Title: RHBDD3, Rhomboid domain-containing protein 3, Homo sapiens

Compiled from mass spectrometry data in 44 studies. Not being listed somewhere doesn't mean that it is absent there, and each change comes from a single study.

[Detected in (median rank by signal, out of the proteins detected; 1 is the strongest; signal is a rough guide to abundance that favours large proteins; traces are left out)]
- cultured adipocytes — #2700 of 6000 (1 study)
- LNCaP cells — #3800 of 8800 (1 study)
- NCI-H660 cells — #4800 of 9500 (1 study)
- HEK293T cells — #4400 of 7400 (2 studies, 4200 to 4600)
- induced hepatocytes — #3900 of 5900 (1 study)
- K029A cells — #4200 of 6600 (1 study)
- patient-derived tumoroids — #4300 of 6600 (1 study)
- D283 Med cells — #5300 of 9600 (1 study)
- induced pluripotent stem cells — #4900 of 7800 (4 studies, 3700 to 5000)
- breast — #4800 of 7300 (1 study)
- hESC-derived organoids — #4900 of 7200 (1 study)
- Huh7 cells — #5700 of 9800 (3 studies, 4800 to 6300)
- skin organoid epidermis — #4900 of 7100 (1 study)
- embryonic stem cells — #5400 of 8400 (2 studies, 4500 to 6300)
- Flp-In 293 cells — #5200 of 7700 (1 study)
- fibroblasts — #5200 of 7600 (1 study)
- HEK293 cells — #5600 of 8600 (2 studies, 5200 to 6000)
- SK-MEL-28 cells — #6300 of 11000 (1 study)
- iPSC-derived cardiomyocytes — #6400 of 11000 (1 study)
- Merkel cell carcinoma xenograft tumor (Homo sapiens with Mus musculus) — #6400 of 11000 (1 study)
- MCF7 cells — #6000 of 8900 (1 study)
- LS180 cells — #7100 of 11000 (1 study)
- 1321N1 cells — #7300 of 11000 (1 study)
- MDA-MB-468 cells — #7500 of 11000 (1 study)

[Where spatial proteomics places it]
- endoplasmic reticulum — THP-1 cells

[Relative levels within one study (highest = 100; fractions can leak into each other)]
- HCC1419 cells 100, BT-20 cells 68, CAL-51 cells 67, MCF7 cells 64, down to HCC38 cells 44
- MDA-MB-453 cells 100, BT-549 cells 84, SUM185PE cells 73, HCC1937 cells 59, down to HCC1599 cells 36

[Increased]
- bleomycin (60 ug/mL, 72 h) vs DMSO control, in human A549 lung adenocarcinoma cells: 1.6-fold (n=5)
- osteogenic induction for 14 days vs growth medium (day 0), mock control cells, in human ASC/TERT1 adipose-derived mesenchymal stem cells carrying an empty vector: 1.8-fold (n=3)
- osteogenic induction for 14 days vs growth medium (day 0), control shRNA cells, in human ASC/TERT1 adipose-derived mesenchymal stem cells carrying a control shRNA vector: 3.6-fold (n=3)
- YRDC knockdown vs control knockdown, both in high threonine medium, in human GSC456 glioblastoma stem cells: 1.7-fold (n=4)
- ATP5F1B knockout vs wild type, in human HEK293 cells: quantified only in ATP5F1B KO (n=3)
- RSL3 vs vehicle (DMSO), in human HT-1080 fibrosarcoma cells: 1.4-fold (n=3)
- serum starvation (0.01% FBS, 1 day) vs complete medium, in proliferative early-passage human IMR90 lung fibroblasts: 1.7-fold (n=3)
- replicative senescence vs proliferative, both treated with 8 uM Bortezomib for 4 h, in human IMR90 lung fibroblasts: quantified only in Senescent + Bortezomib (n=4)
- iPSC 201B7 vs parental dermal fibroblasts, in human induced pluripotent stem cells 201B7 vs human dermal fibroblasts HDF1388 in culture: 1.9-fold (n=3)
- day 4 of differentiation vs day 0 iPSCs, in human Ff-I01 iPSCs differentiated into hepatocyte-like cells in 2D culture: 2.1-fold (n=2)
- day 7 of differentiation vs day 0 iPSCs, in human Ff-I01 iPSCs differentiated into hepatocyte-like cells in 2D culture: 2.4-fold (n=3)
- day 9 of differentiation vs day 0 iPSCs, in human Ff-I01 iPSCs differentiated into hepatocyte-like cells in 2D culture: 2.3-fold (n=3)
- day 11 of differentiation vs day 0 iPSCs, in human Ff-I01 iPSCs differentiated into hepatocyte-like cells in 2D culture: 2.2-fold (n=3); this study has 3 more such comparisons
- differentiation for 10 days vs undifferentiated, wild type, in human SH-SY5Y neuroblastoma cells: 2.4-fold (n=3)
- temozolomide for 3 days vs untreated, in human U251 glioblastoma cells under continuous temozolomide treatment: 1.8-fold (n=5)
- temozolomide for 6 days vs untreated, in human U251 glioblastoma cells under continuous temozolomide treatment: 1.7-fold (n=5)
- temozolomide for 10 days vs untreated, in human U251 glioblastoma cells under continuous temozolomide treatment: 1.6-fold (n=5)

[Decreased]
- triple-negative breast tumor vs matched adjacent non-tumor tissue, in surgically resected breast tissue from patients with triple-negative breast cancer: 2.3-fold (n=9)
- day 3 of neuronal differentiation vs undifferentiated iPSCs, in human KOLF2.1J iPSCs differentiated into neurons in culture: 1.6-fold (n=5)
- day 10 of neuronal differentiation vs undifferentiated iPSCs, in human KOLF2.1J iPSCs differentiated into neurons in culture: 2-fold (n=5)
- day 14 of neuronal differentiation vs undifferentiated iPSCs, in human KOLF2.1J iPSCs differentiated into neurons in culture: 1.7-fold (n=5)
- day 21 of neuronal differentiation vs undifferentiated iPSCs, in human KOLF2.1J iPSCs differentiated into neurons in culture: 1.9-fold (n=5)
- chronic BRAF-inhibitor resistant vs parental, both DMSO-treated, in human K029A melanoma cells: 6.8-fold (n=3)
- 48 h after enzymatic dissociation vs undissociated monolayer, in human induced pluripotent stem cell-derived retinal pigment epithelium monolayers: 1.8-fold (n=3)
- 10 µM TBBPA vs DMSO (8 days), in in vitro differentiated human SGBS adipocytes: 1.7-fold (n=4)

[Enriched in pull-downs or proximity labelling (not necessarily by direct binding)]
- wild-type envelope pull-down vs control pull-down, in anti-FLAG pull-downs from human HaCaT keratinocytes expressing FLAG-tagged dengue virus envelope protein: quantified only in HaCaT WT E (n=3)
- E273T envelope pull-down vs control pull-down, in anti-FLAG pull-downs from human HaCaT keratinocytes expressing FLAG-tagged dengue virus envelope protein: quantified only in HaCaT E273T (n=3)
- ZDHHC20(Y181G) vs wild-type ZDHHC20, both labelled with 18-Bz probe, in probe-labelled, click-enriched proteins from human HEK293T cells overexpressing ZDHHC20: quantified only in Y181G mutant (n=4)
- FAM134B BiCAP pull-down vs control vector pull-down, in anti-GFP BiCAP pull-downs from human HEK293T cells co-expressing V1 and V2 constructs: quantified only in FAM134B (n=3)
- FAM134B BiCAP pull-down vs control vector pull-down, both with Torin 1, in anti-GFP BiCAP pull-downs from human HEK293T cells co-expressing V1 and V2 constructs: quantified only in FAM134B Torin (n=3)
- with hydroxylamine vs without hydroxylamine, in acyl-biotin exchange pull-downs from human HEK293T cells: quantified only in with hydroxylamine (n=2)
- PRICKLE3 miniTurboID vs miniTurboID alone, in streptavidin pull-downs of biotinylated proteins from human HEK293 T-REx cells expressing miniTurboID-V5: 6.7-fold (n=5)
- wild-type envelope pull-down vs control pull-down, in anti-FLAG pull-downs from human Huh7 cells expressing FLAG-tagged dengue virus envelope protein: quantified only in Huh7 WT E (n=3)
- E273T envelope pull-down vs control pull-down, in anti-FLAG pull-downs from human Huh7 cells expressing FLAG-tagged dengue virus envelope protein: quantified only in Huh7 E273T (n=3)
- GFP-FAM134B pull-down vs GFP alone, in anti-GFP pull-downs from human U2OS cells: quantified only in FAM134B DMSO (n=3)